# 20S-pre-rRNA D-site endonuclease NOB1 (NOB1), Saccharomyces cerevisiae

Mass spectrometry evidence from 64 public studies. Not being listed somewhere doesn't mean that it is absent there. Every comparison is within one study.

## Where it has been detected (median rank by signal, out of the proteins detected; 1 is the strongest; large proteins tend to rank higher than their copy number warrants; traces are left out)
cultured cells | rank 1500 of 3500 (54 studies, middle half 1200 to 1700)

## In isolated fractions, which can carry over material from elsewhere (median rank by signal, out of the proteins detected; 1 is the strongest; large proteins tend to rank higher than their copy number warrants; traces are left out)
cultured cells, 78,000 g pellet | rank 460 of 2800 (1 study)
cultured cells, chromatin | rank 680 of 4300 (2 studies, 390 to 970)
cultured cells, 24,000 g pellet | rank 760 of 3400 (1 study)
cultured cells, crude membranes | rank 1000 of 3500 (1 study)

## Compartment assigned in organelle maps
cytosol | yeast cells

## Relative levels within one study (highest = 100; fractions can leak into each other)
fractions of cultured cells: crude membranes 100, whole 83, carbonate-washed membranes 58, ER membranes, Rtn1 immunoisolation 24
fractions of cultured cells: 78,000 g pellet 100, 24,000 g pellet 68, cytosol 50, 12,000 g pellet 45, down to 6,000 g pellet 31

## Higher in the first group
10 mM 3-AT (15 min) vs untreated, monosome fraction, in sucrose gradient fractions of formaldehyde-crosslinked cytoplasmic extracts from Saccharomyces cerevisiae BY4741 cells: 2.6x (n=4)
2 h recovery vs YPE growth, wild type, in Saccharomyces cerevisiae cells: 1.7x (n=3)
oleate vs glucose as carbon source, in whole cells of Saccharomyces cerevisiae strain BY4741: 2.7x (n=4)

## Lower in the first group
tunicamycin (4 h) vs untreated, in wild-type Saccharomyces cerevisiae cells grown in SCD medium: 3x (n=4)
tunicamycin (4 h) vs untreated, in rpn4 deletion cells, in wild-type Saccharomyces cerevisiae cells grown in SCD medium: 1.8x (n=4)
46 °C for 10 min vs 25 °C, in soluble fraction of Saccharomyces cerevisiae cultures: 3.1x (n=3)
46 °C for 30 min vs 25 °C, in soluble fraction of Saccharomyces cerevisiae cultures: quantified only in 25 °C (n=3)
NatA knockout vs wild type, both grown on glycerol, in BY4741 yeast cells: 1.6x (n=3)
37 °C for 60 min vs 25 °C, Hsf1-depleted Msn2/4-deleted cells, in Saccharomyces cerevisiae cells: 1.9x (n=3)
8 mM DTT (2 h) vs untreated, in whole-cell homogenate of Saccharomyces cerevisiae (strain SSY122) cells grown in SCD medium: 1.7x (n=3)
2 ug/ml tunicamycin (3 h) vs untreated, in whole-cell homogenate of Saccharomyces cerevisiae (strain SSY122) cells grown in SCD medium: 1.9x (n=3)
ethanol vs glucose as carbon source, wild type, in Saccharomyces cerevisiae cells: 3.4x (n=4)
PSD1 overexpression import stress vs no stress, in whole-cell lysates of W303 yeast expressing V5-Pdr3: 1.7x (n=3)

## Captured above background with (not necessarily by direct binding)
eGFP-Atg8 pull-down (wild-type Ede1) vs untagged control, in anti-GFP pull-downs from rapamycin-treated Saccharomyces cerevisiae cells: 2.8x (n=4)
eGFP-Atg8 pull-down (Ede1 AIM mutant) vs untagged control, in anti-GFP pull-downs from rapamycin-treated Saccharomyces cerevisiae cells: 4.1x (n=4)
Prp43-TAP pull-down vs untagged control pull-down, in TAP pull-downs from Saccharomyces cerevisiae BY4741 cells grown in YPD: 6.4x (n=4)
Pwp2-GFP pull-down vs GFP alone, both with empty vector, in GFP-Trap pull-downs from baker's yeast cells: 2.2x (n=4)
Pwp2-GFP pull-down vs GFP alone, both with b2-DHFR clogger induced, in GFP-Trap pull-downs from baker's yeast cells: 2.2x (n=4)
FLAG-tagged Jlp2 pull-down vs HA-tagged Jlp2 control, in anti-FLAG pull-downs from Saccharomyces cerevisiae cells: 6.9x (n=4)

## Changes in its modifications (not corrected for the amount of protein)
S183 phosphorylation (Q08444): rapamycin for 1 h vs untreated, in npr1 deletion cells, in Saccharomyces cerevisiae cells grown in synthetic dextrose complete medium: 1.6x lower (n=3)
S183 phosphorylation (Q08444): nitrogen starvation vs exponential growth, wild type, in Saccharomyces cerevisiae wild-type cells grown in synthetic dextrose complete medium: 1.7x lower (n=6)
S183 phosphorylation (Q08444): starvation vs exponential growth, in Saccharomyces cerevisiae BY4741 cells: 1.6x lower (n=2)
S364 phosphorylation (Q08444): starvation vs exponential growth, in Saccharomyces cerevisiae BY4741 cells: 4.3x higher (n=2)
S367 phosphorylation (Q08444): rapamycin for 1 h vs untreated, in npr1 deletion cells, in Saccharomyces cerevisiae cells grown in synthetic dextrose complete medium: 2.3x higher (n=3)
S367 phosphorylation (Q08444): PKA inhibitor vs untreated, in exponential growth, in Saccharomyces cerevisiae cells grown in SD medium: 2.9x higher (n=3)
S367 phosphorylation (Q08444): heat shock vs exponential growth, both untreated, in Saccharomyces cerevisiae cells grown in SD medium: 8.4x higher (n=3)
S367 phosphorylation (Q08444): nitrogen starvation vs exponential growth, wild type, in Saccharomyces cerevisiae wild-type cells grown in synthetic dextrose complete medium: 1.7x higher (n=6)